# Caenorhabditis elegans CELE_Y49E10.18 (Fungal lipase-type domain-containing protein) [Q9XTU3]

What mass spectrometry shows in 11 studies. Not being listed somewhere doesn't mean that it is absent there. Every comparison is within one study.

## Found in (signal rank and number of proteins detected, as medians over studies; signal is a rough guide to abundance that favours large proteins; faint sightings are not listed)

  intestine | no. 1300 of 2100 (1 study)
  larva | no. 1700 of 3300 (1 study)
  whole body | no. 2600 of 4900 (2 studies, 1900 to 3300)
  young adult | no. 2600 of 4900 (1 study)
  whole animal | no. 3000 of 5000 (3 studies, 2400 to 4000)
  whole organism | no. 3200 of 5300 (1 study)

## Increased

  L3 larvae (exiting dauer) vs dauer larvae [whole daf-2(e1370) mutant Caenorhabditis elegans larvae]: quantified only in L3 larva (n=3)
  tif-1A RNAi vs control RNAi at adult day 12 [whole adult Caenorhabditis elegans worms fed E. coli HT115]: 1.7x (n=5)

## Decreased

  day 15 vs day 1 of adulthood, wild type [whole adult C. elegans worms]: 3.4x (n=4)
  adult day 12 vs adult day 2, both control RNAi [whole adult Caenorhabditis elegans worms fed E. coli HT115]: 2.7x (n=5)
  rpn-6 RNAi vs empty vector RNAi [whole day 5 adult Caenorhabditis elegans worms]: 2x (n=3)
  cisplatin (300 ug/ml, 6 h) vs untreated, in sek-1 mutants [1-day-old adult Caenorhabditis elegans sek-1 mutant worms]: 1.5x (n=4)

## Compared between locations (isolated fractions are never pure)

  gonad vs intestine, single-worm tissue [Caenorhabditis elegans]: quantified only in intestine, 1 worm (n=6)